## Polar metabolites in the liver of adult male zebrafish (Danio rerio) held under vehicle-only conditions

Adult male zebrafish of the SjA strain, aged ten months, served as solvent controls (0.01% DMSO in tank water for seven weeks) in an experiment on bisphenol F, a bisphenol A replacement with weak estrogenic activity. After the fish were euthanized, livers were frozen, ground and extracted in cold acetonitrile, methanol and water. Small polar metabolites were then profiled by hydrophilic-interaction liquid chromatography coupled to negative-mode time-of-flight mass spectrometry.

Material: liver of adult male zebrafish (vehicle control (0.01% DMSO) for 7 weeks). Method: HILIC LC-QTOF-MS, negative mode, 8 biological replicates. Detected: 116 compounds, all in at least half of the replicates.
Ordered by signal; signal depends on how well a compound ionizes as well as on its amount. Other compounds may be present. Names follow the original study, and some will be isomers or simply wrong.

| Rank | Compound |
| --- | --- |
| 1 | Pyridoxal |
| 2 | Alanine |
| 3 | Glutamine |
| 4 | Isoleucine |
| 5 | ATP |
| 6 | ADP |
| 7 | Creatine |
| 8 | Leucine |
| 9 | Malic acid |
| 10 | S-Adenosylhomocysteine |
| 11 | Glucose 6-phosphate |
| 12 | Asparagine |
| 13 | Proline |
| 14 | Sedoheptulose 7-phosphate |
| 15 | Citrulline |
| 16 | Fructose |
| 17 | Serine |
| 18 | Glycerol 3-phosphate |
| 19 | Guanosine |
| 20 | Uracil |
| 21 | Ribose |
| 22 | Guanine |
| 23 | Tryptophan |
| 24 | 2/3-Phosphoglyceric acid |
| 25 | Acetyl-CoA |
| 26 | Fumaric acid |
| 27 | Fructose 6-phosphate |
| 28 | Citric acid or Isocitric acid |
| 29 | Cysteinylglycine |
| 30 | GTP |
| 31 | NADP+ |
| 32 | 2-Aminoadipic acid |
| 33 | Lactic acid |
| 34 | 3-Hydroxybutyric acid |
| 35 | Pyruvic acid |
| 36 | Adenine |
| 37 | UDP |
| 38 | GDP |
| 39 | cis-Aconitic acid |
| 40 | Propionic acid |
| 41 | Histidine |
| 42 | UTP |
| 43 | Acetoacetic acid |
| 44 | Isopentenyl pyrophosphate |
| 45 | Tyrosine |
| 46 | Threonine |
| 47 | ITP |
| 48 | Aspartic acid |
| 49 | Phosphoenolpyruvic acid |
| 50 | Glutamic acid |
| 51 | Cytidine |
| 52 | Valeric acid |
| 53 | 2-Oxoglutaric acid |
| 54 | Nicotinamide |
| 55 | 2-Oxoadipic acid |
| 56 | Succinic acid |
| 57 | Glutathione |
| 58 | Glycine |
| 59 | Pyridoxine |
| 60 | Glycerol |
| 61 | Hypoxanthine |
| 62 | Phosphocreatine |
| 63 | CDP |
| 64 | Kynurenine |
| 65 | CTP |
| 66 | Cystathionine |
| 67 | Glutathione disulfide |
| 68 | Dihydrouracil |
| 69 | Biotin |
| 70 | 6-Phosphogluconic acid |
| 71 | AICAR |
| 72 | GMP |
| 73 | Adenosine |
| 74 | Valine |
| 75 | Orotic acid |
| 76 | Tetrahydrofolic acid |
| 77 | Phenylalanine |
| 78 | Cysteinesulfinic acid |
| 79 | Creatinine |
| 80 | UMP |
| 81 | CMP |
| 82 | AMP |
| 83 | Ribose 5-phosphate |
| 84 | Methionine |
| 85 | Inosine |
| 86 | IMP |
| 87 | Kynurenic acid |
| 88 | Mevalonic acid |
| 89 | Nicotinic acid |
| 90 | Dihydroorotic acid |
| 91 | NADPH |
| 92 | Uridine |
| 93 | UDP-glucose |
| 94 | Dihydroxyacetone phosphate |
| 95 | Fructose 1,6-bisphosphate |
| 96 | Pipecolic acid |
| 97 | Homocystine |
| 98 | Dihydrofolic acid |
| 99 | Phosphoserine |
| 100 | S-Adenosylmethionine |
| 101 | cAMP |
| 102 | Ornithine |
| 103 | Nicotinic acid adenine dinucleotide phosphate |
| 104 | Arginine |
| 105 | Lysine |
| 106 | Xanthine |
| 107 | NADH |
| 108 | IDP |
| 109 | NAD+ |
| 110 | Cysteine |
| 111 | UDP-N-acetylgalactosamine |
| 112 | Folic acid |
| 113 | PRPP |
| 114 | FAD |
| 115 | 5-Hydroxylysine |
| 116 | 3-Methylcrotonyl-CoA |

Pyridoxal, a form of vitamin B6, gives the strongest signal, ahead of alanine, glutamine, isoleucine and the energy carriers ATP and ADP. Intermediates of central carbon metabolism such as malic acid, glucose 6-phosphate, sedoheptulose 7-phosphate and fumaric acid rank high, as does the urea-cycle intermediate citrulline. Because electrospray response differs between compounds, comparisons across metabolites reflect detectability as well as amount.